kin-29 (Serine/threonine-protein kinase kin-29) in Caenorhabditis elegans [Q21017]

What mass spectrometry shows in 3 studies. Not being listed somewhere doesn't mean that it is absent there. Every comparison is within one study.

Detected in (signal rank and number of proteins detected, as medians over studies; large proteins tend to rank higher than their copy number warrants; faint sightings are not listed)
- young adult [#1800 of 5400 (1 study)]
- whole animal [#3000 of 6000 (1 study)]

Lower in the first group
- 1-day-old adult Caenorhabditis elegans wild-type worms; cisplatin (300 ug/ml, 6 h) vs untreated: 4.3x (n=4)
- 1-day-old adult Caenorhabditis elegans sek-1 mutant worms; cisplatin (300 ug/ml, 6 h) vs untreated, in sek-1 mutants: 3.6x (n=4)

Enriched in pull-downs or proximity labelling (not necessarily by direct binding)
- antiserum co-immunoprecipitations from lysate of mixed-stage Caenorhabditis elegans worms; Hsp16.2 pull-down vs pre-immune serum control, at 20 °C: 2.9x (n=3)